Title: PL5 pyridoxal probe labelling of proteins in live Escherichia coli K12 ΔpdxJ

The PL5 probe is a pyridoxal analogue with a terminal alkyne. Cells phosphorylate it and use it as a stand-in for pyridoxal 5'-phosphate (PLP), the cofactor of many amino acid–metabolising enzymes. E. coli K12 ΔpdxJ, which lacks de novo PLP synthesis, was labelled live, and probe-bound proteins were fixed by reduction, biotinylated by click chemistry, captured on avidin beads and compared with DMSO-treated cells.

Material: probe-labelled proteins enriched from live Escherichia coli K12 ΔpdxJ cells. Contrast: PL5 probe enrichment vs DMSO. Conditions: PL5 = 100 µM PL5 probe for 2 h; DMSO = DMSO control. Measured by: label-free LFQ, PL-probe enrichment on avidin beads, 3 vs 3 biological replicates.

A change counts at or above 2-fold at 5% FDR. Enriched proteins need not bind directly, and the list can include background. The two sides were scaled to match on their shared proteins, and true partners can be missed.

Of 1061 proteins tested, 70 were enriched.

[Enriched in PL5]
yggS (Pyridoxal phosphate homeostasis protein): 150x, 3/3 agree; ldcC (Constitutive lysine decarboxylase): 56x, 3/3 agree; manX (PTS system mannose-specific EIIAB component): 50x, 3/3 agree; ppiD (Periplasmic chaperone PpiD): 41x, 3/3 agree; selA (L-seryl-tRNA(Sec) selenium transferase): 35x, 3/3 agree; nrdA (Ribonucleoside-diphosphate reductase 1 subunit alpha): 28x, 3/3 agree; cysM (Cysteine synthase B): 27x, 3/3 agree; prlC (Oligopeptidase A): 12x, 3/3 agree; folC (Dihydrofolate synthase/folylpolyglutamate synthase): 11x, 3/3 agree; otsA (Trehalose-6-phosphate synthase): 7.4x, 3/3 agree; speA (Biosynthetic arginine decarboxylase): 7.2x, 3/3 agree; hisI (Histidine biosynthesis bifunctional protein HisIE): 6.3x, 3/3 agree; glnB (Nitrogen regulatory protein P-II 1): 6.1x, 3/3 agree; yajQ (Nucleotide-binding protein YajQ): 5.6x, 3/3 agree; alr (Alanine racemase, biosynthetic): 5.3x, 3/3 agree; murF (UDP-N-acetylmuramoyl-tripeptide--D-alanyl-D-alanine ligase): 5.3x, 3/3 agree; pyrD (Dihydroorotate dehydrogenase (quinone)): 5x, 3/3 agree; folX (Dihydroneopterin triphosphate 2'-epimerase): 4.9x, 3/3 agree.
fabG (3-oxoacyl-[acyl-carrier-protein] reductase FabG): 4.5x, 3/3 agree; coaBC (Coenzyme A biosynthesis bifunctional protein CoaBC): 4.2x, 3/3 agree; icd (Isocitrate dehydrogenase [NADP]): 4.1x, 3/3 agree; nusA (Transcription termination/antitermination protein NusA): 3.9x, 3/3 agree; argD (Acetylornithine/succinyldiaminopimelate aminotransferase): 3.9x, 3/3 agree; apt (Adenine phosphoribosyltransferase): 3.9x, 3/3 agree; cadA (Inducible lysine decarboxylase): 3.8x, 3/3 agree; dut (Deoxyuridine 5'-triphosphate nucleotidohydrolase): 3.7x, 3/3 agree; trpB (Tryptophan synthase beta chain): 3.7x, 3/3 agree; gpmA (2,3-bisphosphoglycerate-dependent phosphoglycerate mutase): 3.4x, 3/3 agree; murE (UDP-N-acetylmuramoyl-L-alanyl-D-glutamate--2,6-diaminopimelate ligase): 3.4x, 3/3 agree; lysA (Diaminopimelate decarboxylase): 3.2x, 3/3 agree; sucB (Dihydrolipoyllysine-residue succinyltransferase component of 2-oxoglutarate dehydrogenase complex): 3.2x, 3/3 agree; folE (GTP cyclohydrolase 1): 3.1x, 3/3 agree; glyA (Serine hydroxymethyltransferase): 3.1x, 3/3 agree; ssb (Single-stranded DNA-binding protein): 3x, 3/3 agree; fbaB (Fructose-bisphosphate aldolase class 1): 3x, 3/3 agree; pfkB (ATP-dependent 6-phosphofructokinase isozyme 2): 2.8x, 3/3 agree.
yniA (Probable ketoamine kinase YniA): 2.7x, 3/3 agree; nnr (Bifunctional NAD(P)H-hydrate repair enzyme Nnr): 2.6x, 3/3 agree; glgC (Glucose-1-phosphate adenylyltransferase): 2.6x, 3/3 agree; tyrA (T-protein): 2.6x, 3/3 agree; gutQ (Arabinose 5-phosphate isomerase GutQ): 2.5x, 3/3 agree; osmC (Peroxiredoxin OsmC): 2.5x, 3/3 agree; rfbC (dTDP-4-dehydrorhamnose 3,5-epimerase): 2.4x, 3/3 agree; ahpF (Alkyl hydroperoxide reductase subunit F): 2.4x, 3/3 agree; zwf (Glucose-6-phosphate 1-dehydrogenase): 2.4x, 3/3 agree; yqjD (Uncharacterized protein YqjD): 2.3x, 3/3 agree; cysH (Phosphoadenosine 5'-phosphosulfate reductase): 2.3x, 3/3 agree; upp (Uracil phosphoribosyltransferase): 2.2x, 3/3 agree; gatZ (D-tagatose-1,6-bisphosphate aldolase subunit GatZ): 2.2x, 3/3 agree; glmU (Bifunctional protein GlmU): 2.2x, 3/3 agree; aceF (Dihydrolipoyllysine-residue acetyltransferase component of pyruvate dehydrogenase complex): 2.2x, 3/3 agree; tyrB (Aromatic-amino-acid aminotransferase): 2.2x, 3/3 agree; tdh (L-threonine 3-dehydrogenase): 2.1x, 3/3 agree; clpA (ATP-dependent Clp protease ATP-binding subunit ClpA): 2.1x, 3/3 agree.
ydgH (Protein YdgH): 2.1x, 3/3 agree; maeB (NADP-dependent malic enzyme): 2x, 3/3 agree; aroA (3-phosphoshikimate 1-carboxyvinyltransferase): 2x, 3/3 agree.

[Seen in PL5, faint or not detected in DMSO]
zapB (Cell division protein ZapB): 3/3 replicates; lepB (Signal peptidase I): 3/3 replicates; uidR (HTH-type transcriptional regulator UidR): 3/3 replicates; wbbJ (Putative lipopolysaccharide biosynthesis O-acetyl transferase WbbJ): 3/3 replicates; yijO (Uncharacterized HTH-type transcriptional regulator YijO): 3/3 replicates; glnK (Nitrogen regulatory protein GlnK): 3/3 replicates; adiA (Biodegradative arginine decarboxylase): 3/3 replicates; mrcB (Penicillin-binding protein 1B): 3/3 replicates; murR (HTH-type transcriptional regulator MurR): 3/3 replicates; psd (Phosphatidylserine decarboxylase proenzyme): 3/3 replicates.
rcsB (Transcriptional regulatory protein RcsB): 3/3 replicates; coaE (Dephospho-CoA kinase): 3/3 replicates; aas (Bifunctional protein Aas): 3/3 replicates.

YggS and constitutive lysine decarboxylase LdcC lead the list, and SelA and cysteine synthase B are also high, but several strongly enriched proteins are not PLP enzymes, including ManX, the periplasmic chaperone PpiD and NrdA. These likely reflect off-target reactivity of this probe. Proteins seen only in probe-treated samples, such as several transcriptional regulators, should be read with caution.